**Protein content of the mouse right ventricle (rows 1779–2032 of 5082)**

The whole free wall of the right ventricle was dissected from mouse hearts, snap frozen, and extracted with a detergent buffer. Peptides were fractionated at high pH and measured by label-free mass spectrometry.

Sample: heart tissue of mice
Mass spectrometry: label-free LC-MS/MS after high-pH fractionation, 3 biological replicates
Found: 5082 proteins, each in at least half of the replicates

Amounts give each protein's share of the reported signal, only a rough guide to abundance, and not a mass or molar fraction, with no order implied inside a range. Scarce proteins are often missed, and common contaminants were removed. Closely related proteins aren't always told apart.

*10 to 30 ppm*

| gene | accession | name |
| --- | --- | --- |
| Aak1 | Q3UHJ0 | AP2-associated protein kinase 1 |
| Abcb1a | P21447 | ATP-dependent translocase ABCB1 |
| Abcc8 | ENSMUSP00000033123 | ATP-binding cassette, sub-family C (CFTR/MRP), member 8 |
| Abcf2 | Q99LE6 | ATP-binding cassette sub-family F member 2 |
| Acly | ENSMUSP00000103012 | ATP citrate lyase |
| Actl6a | Q9Z2N8 | Actin-like protein 6A |
| Add3 | Q9QYB5 | Gamma-adducin |
| Afg2a | Q3UMC0 | ATPase family gene 2 protein homolog A |
| Agrn | ENSMUSP00000137931 | agrin |
| Alpk3 | Q924C5 | Alpha-protein kinase 3 |
| Anp32b | Q9EST5 | Acidic leucine-rich nuclear phosphoprotein 32 family member B |
| Ap2b1 | Q9DBG3 | AP-2 complex subunit beta |
| Ap3b1 | Q9Z1T1 | AP-3 complex subunit beta-1 |
| Apoc3 | ENSMUSP00000034586 | apolipoprotein C-III |
| Arf1/Arf3 | P84078 | ADP-ribosylation factor 1 |
| Arfgap2 | Q99K28 | ADP-ribosylation factor GTPase-activating protein 2 |
| Armc6 | Q8BNU0 | Armadillo repeat-containing protein 6 |
| Arpc5 | Q9CPW4 | Actin-related protein 2/3 complex subunit 5 |
| Atp6v1e1 | P50518 | V-type proton ATPase subunit E 1 |
| Atxn2l | Q7TQH0 | Ataxin-2-like protein |
| Banf1 | O54962 | Barrier-to-autointegration factor |
| Bnip1 | Q6QD59 | Vesicle transport protein SEC20 |
| C7 | D3YXF5 | Complement component C7 |
| Cacnb2 | Q8CC27 | Voltage-dependent L-type calcium channel subunit beta-2 |
| Cd163 | Q2VLH6 | Scavenger receptor cysteine-rich type 1 protein M130 |
| Cd34 | Q64314 | Hematopoietic progenitor cell antigen CD34 |
| Cdc42bpb | Q7TT50 | Serine/threonine-protein kinase MRCK beta |
| Cdk5 | P49615 | Cyclin-dependent kinase 5 |
| Cebpzos | Q8BTE5 | Protein CEBPZOS |
| Celf1 | P28659 | CUGBP Elav-like family member 1 |
| Clasp2 | ENSMUSP00000128460 | CLIP associating protein 2 |
| Clta | ENSMUSP00000103481 | clathrin, light polypeptide (Lca) |
| Cnn2 | Q08093 | Calponin-2 |
| Coa6 | Q8BGD8 | Cytochrome c oxidase assembly factor 6 homolog |
| Copg2 | Q9QXK3 | Coatomer subunit gamma-2 |
| Corin | Q9Z319 | Atrial natriuretic peptide-converting enzyme |
| Cox7a2l | ENSMUSP00000131584 | cytochrome c oxidase subunit VIIa polypeptide 2-like |
| Cpne3 | Q8BT60 | Copine-3 |
| Creld1 | Q91XD7 | Protein disulfide isomerase Creld1 |
| Crk | Q64010 | Adapter molecule crk |
| Ctage5 | ENSMUSP00000070572 | CTAGE family, member 5 |
| Cyb5r1 | Q9DB73 | NADH-cytochrome b5 reductase 1 |
| Czib | Q8BHG2 | CXXC motif containing zinc binding protein |
| Dbnl | Q62418 | Drebrin-like protein |
| Ddx17 | ENSMUSP00000055535 | DEAD (Asp-Glu-Ala-Asp) box polypeptide 17 |
| Ddx3x/D1Pas1 | Q62167 | ATP-dependent RNA helicase DDX3X |
| Dhx15 | O35286 | ATP-dependent RNA helicase DHX15 |
| Dip2c | ENSMUSP00000126827 | DIP2 disco-interacting protein 2 homolog C (Drosophila) |
| Dnaja1 | P63037 | DnaJ homolog subfamily A member 1 |
| Dnajb11 | Q99KV1 | DnaJ homolog subfamily B member 11 |
| Dnajc28 | Q8VCE1 | DnaJ homolog subfamily C member 28 |
| Dnajc3 | Q91YW3 | DnaJ homolog subfamily C member 3 |
| Dpep1 | P31428 | Dipeptidase 1 |
| Dtymk | P97930 | Thymidylate kinase |
| Dusp23 | Q6NT99 | Dual specificity protein phosphatase 23 |
| Efemp1 | Q8BPB5 | EGF-containing fibulin-like extracellular matrix protein 1 |
| Egln1 | Q91YE3 | Egl nine homolog 1 |
| Eif3e | P60229 | Eukaryotic translation initiation factor 3 subunit E |
| Eif5b | Q05D44 | Eukaryotic translation initiation factor 5B |
| Epb41l3 | Q9WV92 | Band 4.1-like protein 3 |
| Epb42 | P49222 | Protein 4.2 |
| Epn1 | Q80VP1 | Epsin-1 |
| Erap1 | Q9EQH2 | Endoplasmic reticulum aminopeptidase 1 |
| Erp29 | P57759 | Endoplasmic reticulum resident protein 29 |
| F10 | O88947 | Coagulation factor X |
| Fau | P62862 | Ubiquitin-like FUBI-ribosomal protein eS30 fusion protein |
| Fkbp8 | O35465 | Peptidyl-prolyl cis-trans isomerase FKBP8 |
| Fmc1 | Q9CR13 | Protein FMC1 homolog |
| Fn3k | Q9ER35 | Fructosamine-3-kinase |
| Galk1 | Q9R0N0 | Galactokinase |
| Gatb | Q99JT1 | Glutamyl-tRNA(Gln) amidotransferase subunit B, mitochondrial |
| Gcat | O88986 | 2-amino-3-ketobutyrate coenzyme A ligase, mitochondrial |
| Gclm | O09172 | Glutamate--cysteine ligase regulatory subunit |
| Get3 | O54984 | ATPase GET3 |
| Gfer | P56213 | FAD-linked sulfhydryl oxidase ALR |
| Ggct | Q9D7X8 | Gamma-glutamylcyclotransferase |
| Git1 | Q68FF6 | ARF GTPase-activating protein GIT1 |
| Gm27029 | ENSMUSP00000102880 | predicted gene, 27029 |
| Gorasp2 | Q99JX3 | Golgi reassembly-stacking protein 2 |
| Gstt1 | Q64471 | Glutathione S-transferase theta-1 |
| Guf1 | Q8C3X4 | Translation factor Guf1, mitochondrial |
| Guk1 | Q64520 | Guanylate kinase |
| H1-3 | P43277 | Histone H1.3 |
| Herc4 | Q6PAV2 | Probable E3 ubiquitin-protein ligase HERC4 |
| Hgs | ENSMUSP00000026900 | HGF-regulated tyrosine kinase substrate |
| Hint3 | Q9CPS6 | Adenosine 5'-monophosphoramidase HINT3 |
| Hip1 | Q8VD75 | Huntingtin-interacting protein 1 |
| Hmga1 | P17095 | High mobility group protein HMG-I/HMG-Y |
| Hnrnpf | Q9Z2X1 | Heterogeneous nuclear ribonucleoprotein F |
| Homer1 | Q9Z2Y3 | Homer protein homolog 1 |
| Hras | Q61411 | GTPase HRas |
| Hsd17b11 | Q9EQ06 | Estradiol 17-beta-dehydrogenase 11 |
| Ifi211 | P0DOV1 | Interferon-activable protein 211 |
| Ifit1 | Q64282 | Antiviral innate immune response effector IFIT1 |
| Iigp1 | Q9QZ85 | Interferon-inducible GTPase 1 |
| Ilf3 | Q9Z1X4 | Interleukin enhancer-binding factor 3 |
| Itga1 | Q3V3R4 | Integrin alpha-1 |
| Itga2b | Q9QUM0 | Integrin alpha-IIb |
| Itgb3 | O54890 | Integrin beta-3 |
| Itih3 | Q61704 | Inter-alpha-trypsin inhibitor heavy chain H3 |
| Kank3 | Q9Z1P7 | KN motif and ankyrin repeat domain-containing protein 3 |
| Klc1 | ENSMUSP00000082004 | kinesin light chain 1 |
| Lamtor1 | Q9CQ22 | Ragulator complex protein LAMTOR1 |
| Lamtor3 | O88653 | Ragulator complex protein LAMTOR3 |
| Lhpp | Q9D7I5 | Phospholysine phosphohistidine inorganic pyrophosphate phosphatase |
| Lias | ENSMUSP00000031101 | lipoic acid synthetase |
| Lifr | P42703 | Leukemia inhibitory factor receptor |
| Lmod2 | Q3UHZ5 | Leiomodin-2 |
| Lnpk | Q7TQ95 | Endoplasmic reticulum junction formation protein lunapark |
| Ltbp4 | Q8K4G1 | Latent-transforming growth factor beta-binding protein 4 |
| Map2k2 | Q63932 | Dual specificity mitogen-activated protein kinase kinase 2 |
| Mapk14 | P47811 | Mitogen-activated protein kinase 14 |
| Mapkapk2 | P49138 | MAP kinase-activated protein kinase 2 |
| Mars2 | Q499X9 | Methionine--tRNA ligase, mitochondrial |
| Mat2b | Q99LB6 | Methionine adenosyltransferase 2 subunit beta |
| Mcam | Q8R2Y2 | Cell surface glycoprotein MUC18 |
| Mesd | Q9ERE7 | LRP chaperone MESD |
| Metap1 | Q8BP48 | Methionine aminopeptidase 1 |
| Mia3 | ENSMUSP00000064801 | melanoma inhibitory activity 3 |
| Mrpl16 | Q99N93 | Large ribosomal subunit protein uL16m |
| Mrpl17 | Q9D8P4 | Large ribosomal subunit protein bL17m |
| Mrpl38 | Q8K2M0 | Large ribosomal subunit protein mL38 |
| Mrpl48 | ENSMUSP00000116090 | mitochondrial ribosomal protein L48 |
| Mrpl50 | Q8VDT9 | Large ribosomal subunit protein mL50 |
| Mrpl55 | Q9CZ83 | Large ribosomal subunit protein mL55 |
| Mrpl57 | Q9CQF8 | Large ribosomal subunit protein mL63 |
| Mrps10 | ENSMUSP00000113343 | mitochondrial ribosomal protein S10 |
| Mrps11 | ENSMUSP00000032840 | mitochondrial ribosomal protein S11 |
| Mrps18b | Q99N84 | Small ribosomal subunit protein mS40 |
| Msi2 | ENSMUSP00000103541 | musashi RNA-binding protein 2 |
| Mtch1 | Q791T5 | Mitochondrial carrier homolog 1 |
| Mtm1 | ENSMUSP00000099040 | X-linked myotubular myopathy gene 1 |
| Myh11 | ENSMUSP00000087756 | myosin, heavy polypeptide 11, smooth muscle |
| Myo18b | ENSMUSP00000083810 | myosin XVIIIb |
| Nagk | Q9QZ08 | N-acetyl-D-glucosamine kinase |
| Nans | Q99J77 | N-acetylneuraminate-9-phosphate synthase |
| Nap1l1 | ENSMUSP00000126850 | nucleosome assembly protein 1-like 1 |
| Ncam1 | ENSMUSP00000130668 | neural cell adhesion molecule 1 |
| Ndufaf5 | A2APY7 | Arginine-hydroxylase NDUFAF5, mitochondrial |
| Nherf1 | P70441 | Na(+)/H(+) exchange regulatory cofactor NHE-RF1 |
| Nif3l1 | Q9EQ80 | NIF3-like protein 1 |
| Nln | Q91YP2 | Neurolysin, mitochondrial |
| Nt5c2 | ENSMUSP00000130898 | 5-nucleotidase, cytosolic II |
| Nt5c3b | Q3UFY7 | 7-methylguanosine phosphate-specific 5'-nucleotidase |
| Nudt7 | Q99P30 | Peroxisomal coenzyme A diphosphatase NUDT7 |
| Nxf1 | Q99JX7 | Nuclear RNA export factor 1 |
| Parp1 | ENSMUSP00000027777 | poly (ADP-ribose) polymerase family, member 1 |
| Pcbd2 | Q9CZL5 | Pterin-4-alpha-carbinolamine dehydratase 2 |
| Pcp4l1 | Q6W8Q3 | Purkinje cell protein 4-like protein 1 |
| Pcyt2 | Q922E4 | Ethanolamine-phosphate cytidylyltransferase |
| Pdlim3 | O70209 | PDZ and LIM domain protein 3 |
| Pfdn2 | O70591 | Prefoldin subunit 2 |
| Pfdn5 | Q9WU28 | Prefoldin subunit 5 |
| Pfdn6 | Q03958 | Prefoldin subunit 6 |
| Pfkfb2 | ENSMUSP00000127587 | 6-phosphofructo-2-kinase/fructose-2,6-biphosphatase 2 |
| Pfn2 | Q9JJV2 | Profilin-2 |
| Pgm3 | Q9CYR6 | Phosphoacetylglucosamine mutase |
| Phyhd1 | ENSMUSP00000088663 | phytanoyl-CoA dioxygenase domain containing 1 |
| Plcb3 | P51432 | 1-phosphatidylinositol 4,5-bisphosphate phosphodiesterase beta-3 |
| Plek | Q9JHK5 | Pleckstrin |
| Ppic | P30412 | Peptidyl-prolyl cis-trans isomerase C |
| Ppme1 | Q8BVQ5 | Protein phosphatase methylesterase 1 |
| Ppp1r12a | Q9DBR7 | Protein phosphatase 1 regulatory subunit 12A |
| Ppp1r14c | Q8R4S0 | Protein phosphatase 1 regulatory subunit 14C |
| Ppp3r1 | Q63810 | Calcineurin subunit B type 1 |
| Ppp6c | Q9CQR6 | Serine/threonine-protein phosphatase 6 catalytic subunit |
| Pptc7 | Q6NVE9 | Protein phosphatase PTC7 homolog |
| Prkg1 | P0C605 | cGMP-dependent protein kinase 1 |
| Prob1 | ENSMUSP00000140465 | proline rich basic protein 1 |
| Prorsd1 | Q9D820 | Prolyl-tRNA synthetase associated domain-containing protein 1 |
| Prrc2c | Q3TLH4 | Protein PRRC2C |
| Prune1 | Q8BIW1 | Exopolyphosphatase PRUNE1 |
| Psmg1 | Q9JK23 | Proteasome assembly chaperone 1 |
| Ptgfrn | Q9WV91 | Prostaglandin F2 receptor negative regulator |
| Ptprm | ENSMUSP00000045603 | protein tyrosine phosphatase, receptor type, M |
| Rab18 | ENSMUSP00000095285 | RAB18, member RAS oncogene family |
| Rab3gap2 | ENSMUSP00000066325 | RAB3 GTPase activating protein subunit 2 |
| Rab5b | P61021 | Ras-related protein Rab-5B |
| Rala | P63321 | Ras-related protein Ral-A |
| Rasip1 | Q3U0S6 | Ras-interacting protein 1 |
| Rbm14 | Q8C2Q3 | RNA-binding protein 14 |
| Rbm3 | ENSMUSP00000038964 | RNA binding motif protein 3 |
| Rbmxl1 | Q91VM5 | RNA binding motif protein, X-linked-like-1 |
| Rbp1 | Q00915 | Retinol-binding protein 1 |
| Rbx1 | P62878 | E3 ubiquitin-protein ligase RBX1 |
| Rheb | Q921J2 | GTP-binding protein Rheb |
| Rilp | Q5ND29 | Rab-interacting lysosomal protein |
| Rpia | P47968 | Ribose-5-phosphate isomerase |
| Rpl37 | Q9D823 | Large ribosomal subunit protein eL37 |
| Rufy1 | Q8BIJ7 | RUN and FYVE domain-containing protein 1 |
| Ruvbl1 | P60122 | RuvB-like 1 |
| S100a9 | P31725 | Protein S100-A9 |
| Sarnp | Q9D1J3 | SAP domain-containing ribonucleoprotein |
| Sco2 | Q8VCL2 | Protein SCO2 homolog, mitochondrial |
| Sec23ip | ENSMUSP00000035610 | Sec23 interacting protein |
| Sec24d | ENSMUSP00000035823 | Sec24 related gene family, member D (S. cerevisiae) |
| Set | Q9EQU5 | Protein SET |
| Sgta | Q8BJU0 | Small glutamine-rich tetratricopeptide repeat-containing protein alpha |
| Slc20a2 | Q80UP8 | Sodium-dependent phosphate transporter 2 |
| Slc30a9 | Q5IRJ6 | Proton-coupled zinc antiporter SLC30A9, mitochondrial |
| Smtn | Q921U8 | Smoothelin |
| Snrnp70 | Q62376 | U1 small nuclear ribonucleoprotein 70 kDa |
| Snrpd3 | P62320 | Small nuclear ribonucleoprotein Sm D3 |
| Spart | Q8R1X6 | Spartin |
| Srp68 | Q8BMA6 | Signal recognition particle subunit SRP68 |
| Ssb | P32067 | Lupus La protein homolog |
| Stk24 | Q99KH8 | Serine/threonine-protein kinase 24 |
| Stk4 | Q9JI11 | Serine/threonine-protein kinase 4 |
| Surf1 | P09925 | Surfeit locus protein 1 |
| Synpo | Q8CC35 | Synaptopodin |
| Szrd1 | Q6NXN1 | SUZ RNA-binding domain-containing |
| Tbcb | Q9D1E6 | Tubulin-folding cofactor B |
| Tcap | O70548 | Telethonin |
| Tecr | ENSMUSP00000128329 | trans-2,3-enoyl-CoA reductase |
| Tecrl | Q8BFZ1 | Trans-2,3-enoyl-CoA reductase-like |
| Tefm | Q5SSK3 | Transcription elongation factor, mitochondrial |
| Tfg | ENSMUSP00000067867 | Trk-fused gene |
| Them4 | Q3UUI3 | Acyl-coenzyme A thioesterase THEM4 |
| Timm21 | Q8CCM6 | Mitochondrial import inner membrane translocase subunit Tim21 |
| Timm29 | Q8BGX2 | Mitochondrial import inner membrane translocase subunit Tim29 |
| Timmdc1 | Q8BUY5 | Complex I assembly factor TIMMDC1, mitochondrial |
| Tjp2 | Q9Z0U1 | Tight junction protein 2 |
| Tmed7 | ENSMUSP00000120904 | transmembrane emp24 protein transport domain containing 7 |
| Tmem65 | Q4VAE3 | Transmembrane protein 65 |
| Tmx2 | Q9D710 | Thioredoxin-related transmembrane protein 2 |
| Tns2 | Q8CGB6 | Tensin-2 |
| Tnxb | ENSMUSP00000084661 | tenascin XB |
| Tomm6 | Q9CQN3 | Mitochondrial import receptor subunit TOM6 homolog |
| Tor1aip1 | Q921T2 | Torsin-1A-interacting protein 1 |
| Tpp1 | O89023 | Tripeptidyl-peptidase 1 |
| Trdn | E9Q9K5 | Triadin |
| Triap1 | Q9D8Z2 | TP53-regulated inhibitor of apoptosis 1 |
| Trmu | Q9DAT5 | Mitochondrial tRNA-specific 2-thiouridylase 1 |
| Tuba1a | P68369 | Tubulin alpha-1A chain |
| Tubb1 | A2AQ07 | Tubulin beta-1 chain |
| Tubb6 | Q922F4 | Tubulin beta-6 chain |
| Txndc5 | Q91W90 | Thioredoxin domain-containing protein 5 |
| Uba2 | Q9Z1F9 | SUMO-activating enzyme subunit 2 |
| Ube2k | P61087 | Ubiquitin-conjugating enzyme E2 K |
| Ube2o | Q6ZPJ3 | (E3-independent) E2 ubiquitin-conjugating enzyme UBE2O |
| Ube3a | O08759 | Ubiquitin-protein ligase E3A |
| Ubqln1 | Q8R317 | Ubiquilin-1 |
| Ubxn6 | Q99PL6 | UBX domain-containing protein 6 |
| Ufm1 | P61961 | Ubiquitin-fold modifier 1 |
| Vasp | P70460 | Vasodilator-stimulated phosphoprotein |
| Vldlr | P98156 | Very low-density lipoprotein receptor |
| Vps25 | Q9CQ80 | Vacuolar protein-sorting-associated protein 25 |
| Vps4a | Q8VEJ9 | Vacuolar protein sorting-associated protein 4A |
| Wbp2 | P97765 | WW domain-binding protein 2 |
| Wfs1 | P56695 | Wolframin |
| Wnk1 | P83741 | Serine/threonine-protein kinase WNK1 |
| Xpo1 | Q6P5F9 | Exportin-1 |
| Ythdf3 | Q8BYK6 | YTH domain-containing family protein 3 |
| Zzef1 | Q5SSH7 | Zinc finger ZZ-type and EF-hand domain-containing protein 1 |